ddx17 (RNA helicase) in Danio rerio [F1QBS1]

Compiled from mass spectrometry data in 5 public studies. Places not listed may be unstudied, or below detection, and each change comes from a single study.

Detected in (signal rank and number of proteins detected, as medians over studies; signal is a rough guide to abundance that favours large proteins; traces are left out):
• larva: #1300 of 6000 (1 study)
• liver: #1600 of 5200 (1 study)
• endothelial cells: #1200 of 2000 (1 study)
• PAC2 cells: #2400 of 6400 (1 study)
• atrium: #2900 of 5300 (1 study)
• ventricle: #2900 of 5000 (1 study)

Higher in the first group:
• zebrafish PAC2 embryonic cell line cultured cells; day 14 (stationary phase) vs day 8 (exponential phase): 1.5-fold (n=4)
• zebrafish PAC2 embryonic cell line cultured cells; day 28 (late stationary phase) vs day 4 (early exponential phase): 2.3-fold (n=3)
• zebrafish PAC2 embryonic cell line cultured cells; day 18 (early stationary phase) vs day 7 (mid-exponential phase): 2.1-fold (n=3)